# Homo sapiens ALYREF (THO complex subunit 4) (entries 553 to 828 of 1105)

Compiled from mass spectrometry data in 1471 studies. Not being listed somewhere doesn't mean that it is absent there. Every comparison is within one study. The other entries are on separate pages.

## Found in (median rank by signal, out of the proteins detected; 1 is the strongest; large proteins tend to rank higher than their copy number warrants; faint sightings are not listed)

paraganglioma	#840 of 3500 (1 study)
iPSC-derived microglia	#990 of 4800 (4 studies, 850 to 1200)
colorectal tumor	#910 of 4000 (5 studies, 610 to 1200)
synovial fibroblasts	#910 of 4100 (2 studies, 480 to 1400)
hTERT RPE-1 cells	#1200 of 7100 (3 studies, 840 to 1900)
IGROV1 cells	#1000 of 5200 (1 study)
urinary bladder	#970 of 4600 (1 study)
iPSC-derived midbrain dopaminergic neurons	#1200 of 6800 (2 studies, 660 to 1700)
exocrine pancreas	#1100 of 5800 (2 studies, 930 to 1300)
placental villi	#820 of 3200 (1 study)
trophoblast stem cells	#1000 of 5200 (2 studies, 920 to 1200)
colorectal adenoma	#1000 of 5200 (2 studies, 910 to 1200)
endometrium	#910 of 4000 (1 study)
pericytes	#1200 of 6500 (1 study)
LM2 cells	#1200 of 7400 (1 study)
keratinocytes	#940 of 4100 (6 studies, 620 to 1400)
pancreas	#880 of 3600 (6 studies, 390 to 1100)
tumor-associated macrophages	#1000 of 4700 (2 studies, 510 to 1500)
intestinal organoid monolayers (Homo sapiens with microbial community)	#1200 of 6300 (1 study)
exocrine pancreas parenchyma	#730 of 2500 (1 study)
neural stem cell spheroids	#760 of 2600 (1 study)
pancreatic duct-like organoids	#1100 of 5200 (2 studies, 530 to 1600)
jejunal mucosa	#1200 of 6400 (1 study)
iPSC-derived neural cells	#1400 of 8300 (1 study)
A673 cells	#1200 of 5900 (2 studies, 380 to 1900)
glomeruli	#930 of 3800 (2 studies, 720 to 1100)
RERF-LC-KJ cells	#860 of 3300 (1 study)
embryoid bodies	#1300 of 7200 (1 study)
ovary	#910 of 3600 (2 studies, 550 to 1300)
CaOV3 cells	#1100 of 5000 (1 study)
osteoblasts	#1300 of 7100 (1 study)
HPAC cells	#750 of 2400 (3 studies, 640 to 1700)
NCM460 cells	#560 of 1300 (1 study)
RD cells (Homo sapiens with Enterovirus A71)	#780 of 2600 (1 study)
skin fibroblasts	#980 of 4100 (9 studies, middle half 710 to 1100)
NCH82 cells	#790 of 2600 (1 study)
skin organoid epidermis	#1300 of 7100 (1 study)
mammary gland	#480 of 950 (1 study)
HBLAK cells	#770 of 2400 (1 study)
bone marrow mesenchymal stromal cells	#1100 of 4800 (2 studies, 920 to 1300)
ascending colon	#740 of 2300 (1 study)
T47D cells	#1000 of 4300 (8 studies, middle half 530 to 1400)
bile duct	#820 of 2800 (2 studies, 240 to 1400)
monocyte-derived macrophages	#1000 of 4300 (9 studies, middle half 750 to 1200)
SF188 cells	#830 of 2800 (1 study)
gingival fibroblasts (Homo sapiens with Human alphaherpesvirus 1)	#1100 of 5200 (1 study)
pancreatic stroma	#710 of 2000 (1 study)
teratoma	#930 of 3400 (1 study)
monocyte-derived dendritic cells	#740 of 2100 (1 study)
NCI-H292 cells	#720 of 2000 (1 study)
lung	#860 of 2900 (10 studies, middle half 630 to 1200)
iPSC-derived astrocytes (Homo sapiens with JC polyomavirus)	#1400 of 7600 (1 study)
HCCLM3 cells	#1200 of 5800 (1 study)
pancreatic neuroendocrine neoplasm	#1400 of 7000 (1 study)
interventricular septum	#1200 of 5400 (1 study)
HCC38 cells	#510 of 960 (1 study)
cancer cell lines	#1400 of 6900 (2 studies, 970 to 1800)
OCI-Ly1 cells	#1500 of 7900 (1 study)
breast lobules	#500 of 900 (1 study)
HLE-B3 cells	#1100 of 4600 (1 study)
Capan-2 cells	#810 of 2400 (3 studies, 410 to 920)
HCA2 fibroblasts	#740 of 2000 (1 study)
tumor	#1300 of 6200 (1 study)
lung microvascular endothelial cells	#1100 of 4600 (1 study)
Panc 10.05 cells	#1200 of 5500 (1 study)
gastric tumor tissue immune cells	#680 of 1600 (1 study)
blood neutrophils	#1100 of 4000 (7 studies, 500 to 2000)
foreskin fibroblasts	#930 of 3000 (3 studies, 550 to 1200)
BT-549 cells	#1300 of 5900 (4 studies, 760 to 2600)
LN-229 cells	#750 of 2000 (2 studies, 610 to 900)
colon	#1000 of 3500 (8 studies, middle half 860 to 1200)
bone marrow mesenchymal progenitor cells	#1000 of 3500 (1 study)
honeycomb cyst airway	#1000 of 3500 (1 study)
glioblastoma cells	#1000 of 3600 (7 studies, 180 to 6700)
monocytes (Homo sapiens with Zika virus)	#920 of 2800 (1 study)
LX-2 cells	#1500 of 7300 (2 studies, 640 to 2300)
Caco-2 cells	#1200 of 4500 (7 studies, 360 to 2400)
mesenchymal stem cells	#1200 of 4800 (4 studies, 1100 to 2100)
monocytes	#940 of 2900 (4 studies, 200 to 1000)
HFFF2 cells	#1400 of 6700 (1 study)
chronic lymphocytic leukemia cells	#1100 of 3800 (3 studies, 460 to 1600)
urothelial cells (Homo sapiens with BK polyomavirus)	#1500 of 7500 (1 study)
meningioma	#570 of 1100 (1 study)
pancreatic islets	#1200 of 4700 (3 studies, 280 to 1700)
HCC1937 cells	#1100 of 4100 (1 study)
podocytes	#910 of 2700 (2 studies, 830 to 990)
3D intestinal model (Homo sapiens with Entamoeba histolytica)	#620 of 1200 (1 study)
fibroblasts (Homo sapiens with Murine respirovirus)	#1500 of 7300 (1 study)
retina	#1100 of 4100 (2 studies, 980 to 1300)
UPMM3 cells	#1000 of 3200 (1 study)
CFPAC-1 cells	#830 of 2200 (2 studies, 810 to 860)
VM-Cub-1 cells	#880 of 2400 (1 study)
metastatic tumor	#820 of 2100 (1 study)
neutrophils	#970 of 2900 (5 studies, 330 to 1300)
placenta	#810 of 2000 (2 studies, 670 to 950)
SCC13 cells	#1200 of 4400 (1 study)
retinal pigment epithelium	#1500 of 7100 (1 study)
myospheres	#900 of 2500 (1 study)
urothelial cells	#1600 of 7500 (1 study)
iPSC-derived neuronal cells	#1600 of 7600 (1 study)
NCI-H838 cells	#1000 of 3100 (1 study)
prostate tumor xenograft	#720 of 1500 (1 study)
ovarian carcinoma	#1200 of 4400 (1 study)
Hs 766T cells	#910 of 2400 (2 studies, 900 to 920)
aortic endothelial cells	#1500 of 6100 (2 studies, 860 to 2000)
cytotrophoblast progenitor cells	#1000 of 2900 (1 study)
metastatic pancreatic ductal adenocarcinoma tumor	#1600 of 7000 (1 study)
luminal progenitor cells	#1400 of 5800 (1 study)
adrenal gland	#1500 of 6300 (3 studies, 320 to 1500)
organotypic epidermis	#1500 of 6700 (1 study)
cerebellum	#1100 of 3500 (4 studies, 920 to 2400)
high-grade glioma	#1100 of 3500 (2 studies, 790 to 1400)
RC-K8 cells	#1700 of 7800 (1 study)
iPSC-derived macrophages	#1300 of 4500 (4 studies, 950 to 2000)
duodenum	#690 of 1300 (2 studies, 600 to 790)
epithelium overlying fibroblastic foci	#960 of 2500 (1 study)
gingival epithelial cells	#650 of 1100 (1 study)
testis	#1200 of 3900 (2 studies, 1000 to 1300)
Hep3B2.1-7 cells	#1600 of 6600 (1 study)
OSU-CLL cells	#560 of 840 (1 study)
melanoma	#1700 of 7300 (3 studies, 310 to 1800)
motor cortex	#1100 of 3000 (1 study)
myoblasts (Homo sapiens with Zika virus)	#1100 of 3300 (1 study)
air-liquid interface bronchial epithelial cultures (Homo sapiens with Rhinovirus C)	#860 of 1900 (1 study)
brain	#1300 of 4700 (5 studies, 470 to 2200)
H292 cells	#800 of 1700 (1 study)
NCI-H1568 cells	#1700 of 7200 (1 study)
hippocampal graft (Homo sapiens with Mus musculus)	#1700 of 7600 (1 study)
glomerulus	#850 of 1900 (3 studies, 800 to 930)
cancer-associated fibroblasts	#1600 of 6700 (2 studies, 690 to 2600)
coronary artery smooth muscle cells	#1200 of 3600 (2 studies, 1100 to 1300)
3D intestinal model	#650 of 1100 (1 study)
differentiated neural progenitor cells	#1500 of 5900 (1 study)
92-1 cells	#1100 of 2900 (1 study)
B-ALL cells	#850 of 1800 (1 study)
skeletal muscle myotubes	#1200 of 3400 (2 studies, 770 to 1600)
skin-derived mast cells	#1300 of 4100 (1 study)
HEK293T cells (Homo sapiens with Human immunodeficiency virus 2)	#600 of 890 (1 study)
MCF7 and T47D cells	#1700 of 7400 (1 study)
HaCaT cells (Homo sapiens with Human alphaherpesvirus 1)	#1600 of 5800 (1 study)
iPSC-derived dopaminergic neurons	#1900 of 8800 (1 study)
kidney	#1100 of 3100 (8 studies, middle half 820 to 1400)
kidney tubules	#1400 of 5000 (1 study)
mesangial cells	#1700 of 6800 (1 study)
placental villi (Homo sapiens with Zika virus)	#1200 of 3200 (1 study)
leukocytes	#610 of 880 (1 study)
renal proximal tubular epithelial cells	#1800 of 7500 (1 study)
kidney cortex	#1400 of 4600 (2 studies, 1300 to 1500)
type 1 skeletal muscle fibers	#900 of 1900 (1 study)
renal proximal tubular epithelial cells (Homo sapiens with BK polyomavirus)	#1800 of 7500 (1 study)
skeletal muscle fibers	#930 of 2000 (2 studies, 700 to 1200)
hepatocyte spheroids	#1200 of 3200 (3 studies, 1100 to 1900)
dermal microvascular endothelial cells	#1700 of 6700 (2 studies, 1200 to 2300)
femoral artery	#1300 of 3600 (1 study)
skin	#1200 of 3400 (9 studies, middle half 980 to 1300)
HFF-1 cells (Homo sapiens with Monkeypox virus)	#1200 of 3000 (1 study)
breast	#1000 of 2300 (6 studies, 580 to 1500)
Tig120 fibroblasts	#1300 of 3500 (1 study)
cultured breast cell line	#1800 of 6900 (1 study)
gingiva	#820 of 1400 (1 study)
stem cell-derived cerebral organoids	#1600 of 5600 (1 study)
trigeminal ganglion	#1100 of 2300 (1 study)
myoblasts	#1100 of 2700 (2 studies, 1100 to 1200)
ovarian clear cell carcinoma cells	#1700 of 6100 (1 study)
oral squamous cell carcinoma tissue	#910 of 1700 (1 study)
GP2d cells	#1700 of 6200 (1 study)
right atrial appendage	#1400 of 3900 (1 study)
cultured adipocytes	#1700 of 6000 (1 study)
CHME3 cells	#1400 of 3800 (1 study)
skin mast cells	#1200 of 2900 (1 study)
tumor interstitial fluid	#1100 of 2200 (1 study)
iPSC-derived cardioids	#1500 of 4600 (1 study)
OE19 cells	#1300 of 3200 (1 study)
pancreatic ductal adenocarcinoma cells	#860 of 1400 (1 study)
macrophages	#1400 of 3600 (2 studies, 1300 to 1400)
hepatic stellate cells	#1800 of 6400 (1 study)
tubulointerstitium	#820 of 1300 (1 study)
UMRC-2 cells	#1100 of 2400 (1 study)
HFFF-TERT fibroblasts (Homo sapiens with Human betaherpesvirus 5)	#1900 of 7000 (2 studies, 1200 to 2600)
craniopharyngioma	#1400 of 3600 (1 study)
visceral adipose tissue	#1000 of 2000 (2 studies, 850 to 1300)
muscle-tendon tissue	#1300 of 3000 (1 study)
KURAMOCHI cells	#1700 of 5100 (1 study)
prostate	#1200 of 2500 (3 studies, 520 to 1800)
fibroblastic foci	#1100 of 2000 (2 studies, 330 to 1800)
hepatocytes	#1600 of 4300 (6 studies, 1100 to 1900)
BxPC-3 cells	#1400 of 3300 (3 studies, 610 to 1400)
left ventricle	#1700 of 5000 (5 studies, 990 to 2900)
menstrual blood-derived mesenchymal stem cells	#870 of 1300 (1 study)
primary hepatocytes	#1800 of 5400 (2 studies, 1700 to 1900)
frontal cortex	#1500 of 3700 (4 studies, 830 to 2400)
liver spheroids	#1900 of 5900 (1 study)
pancreatic tumor stroma	#1100 of 1900 (1 study)
anterior lens capsule	#1800 of 5500 (1 study)
thoracic aorta	#2100 of 6800 (1 study)
hepatic progenitor cells	#1400 of 3400 (1 study)
pancreatic stellate cells	#1300 of 2800 (2 studies, 720 to 1900)
myocardium	#1900 of 6000 (1 study)
dental pulp stem cells	#1700 of 4400 (1 study)
proximal colon	#1000 of 1600 (1 study)
blood serum	#920 of 1300 (1 study)
kidney tubulointerstitium	#2100 of 6800 (1 study)
carotid atherosclerotic plaque	#1700 of 4400 (1 study)
brown adipocytes	#1400 of 3100 (1 study)
iPSC-derived retinal pigment epithelium	#2200 of 7600 (1 study)
distal colon	#1000 of 1600 (1 study)
uterine fluid	#1300 of 2400 (1 study)
pleura	#1900 of 5500 (1 study)
UPMM2 cells	#1400 of 3000 (1 study)
heart	#1500 of 3500 (4 studies, 960 to 2300)
SNU-423 cells	#2100 of 6600 (1 study)
urothelial tumoroids	#1600 of 3800 (1 study)
colon mucosa	#1500 of 3300 (3 studies, 1400 to 1600)
adipose tissue mast cells	#1400 of 3000 (1 study)
skeletal muscle	#1500 of 3100 (8 studies, middle half 1100 to 2000)
type 2 skeletal muscle fibers	#1200 of 1900 (1 study)
synovial membrane	#2200 of 7000 (1 study)
RT-112 cells	#1400 of 2600 (2 studies, 1100 to 1600)
neuroepithelial stem cells	#1500 of 3200 (1 study)
bone marrow plasma cells	#1900 of 4900 (2 studies, 760 to 3000)
subcutaneous adipose tissue	#1900 of 4800 (2 studies, 1800 to 1900)
lymphoblastoid cells	#1600 of 3600 (2 studies, 900 to 2400)
U1 cells (Homo sapiens with Human immunodeficiency virus 1)	#2200 of 6400 (1 study)
soleus muscle	#1900 of 4700 (2 studies, 1600 to 2100)
bronchoalveolar lavage fluid	#1600 of 3300 (2 studies, 650 to 2500)
aortic smooth muscle cells	#2000 of 5300 (1 study)
HepaRG cells	#1300 of 2200 (3 studies, 1100 to 1300)
dermis	#1400 of 2500 (2 studies, 1000 to 1800)
liver	#1900 of 4700 (19 studies, middle half 1500 to 2400)
cervical squamous cell carcinoma cells	#2200 of 6300 (1 study)
hTERT-BJ-5ta fibroblasts	#1400 of 2300 (1 study)
HFE145 cells	#1400 of 2400 (1 study)
left ventricle myocardium	#1600 of 2800 (1 study)
right atrium	#2100 of 5200 (2 studies, 2000 to 2300)
dentate gyrus	#2100 of 4900 (1 study)
SiHa cells (Homo sapiens with Human papillomavirus type 16)	#1800 of 3900 (1 study)
bone marrow stromal stem cells	#1800 of 3700 (1 study)
GSC456 glioblastoma stem cells	#2500 of 7000 (1 study)
amnion	#1400 of 2100 (1 study)
left atrium	#2200 of 5300 (1 study)
valve interstitial cells	#2600 of 7600 (1 study)
urothelial tumor cells	#1800 of 3700 (1 study)
SaOS-2 cells	#2200 of 5400 (2 studies, 460 to 4000)
cardiac microtissue	#1800 of 3300 (1 study)
heart left ventricle	#2300 of 5500 (3 studies, 1100 to 3100)
midbrain organoids	#2100 of 4400 (2 studies, 1700 to 2600)
sonicate fluid	#1700 of 2700 (1 study)
SGBS preadipocytes	#1600 of 2600 (1 study)
NUGC-4 cells	#1600 of 2300 (1 study)
white matter	#2300 of 5200 (2 studies, 420 to 4300)
perirhinal cortex	#2300 of 4900 (1 study)
hepatocyte-like cells	#1900 of 3300 (1 study)
UPMD2 cells	#1900 of 3200 (1 study)
premotor cortex	#2100 of 3700 (1 study)
colon submucosa/wall	#1900 of 3000 (1 study)
sensorimotor cortex	#2000 of 3200 (1 study)
mitral valve	#1900 of 3000 (1 study)
pancreatic tumor	#1800 of 2600 (3 studies, 1000 to 2300)
entorhinal cortex	#2500 of 4800 (1 study)
hippocampus	#2300 of 4200 (3 studies, 1500 to 2500)
dorsolateral prefrontal cortex	#1900 of 2800 (1 study)
adipocytes	#2200 of 3700 (2 studies, 1400 to 3100)
middle temporal gyrus	#2100 of 3200 (1 study)
olfactory mucosa	#2200 of 3300 (1 study)
aortic valve	#2400 of 3800 (1 study)
MDA-MB-231-LM2 cells	#2900 of 5600 (1 study)
placenta barrier model	#3300 of 7000 (1 study)
CA1 region of hippocampus	#2900 of 5300 (1 study)
parietal cortex	#2400 of 3700 (1 study)
K029A cells	#3300 of 6600 (1 study)
prefrontal cortex	#2900 of 5100 (2 studies, 910 to 4900)
substantia nigra	#3000 of 5000 (2 studies, 2800 to 3200)
THP-1 macrophages (Homo sapiens with Vaccinia virus)	#4100 of 7200 (1 study)

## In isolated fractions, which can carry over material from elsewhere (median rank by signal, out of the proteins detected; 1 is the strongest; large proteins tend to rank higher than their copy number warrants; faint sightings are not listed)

HEK293 cells, exported nanoparticle-condensate complexes	#6 of 2500 (1 study)
REH cells, nucleus	#20 of 1400 (1 study)
HEK293 cells, nucleus	#24 of 1200 (1 study)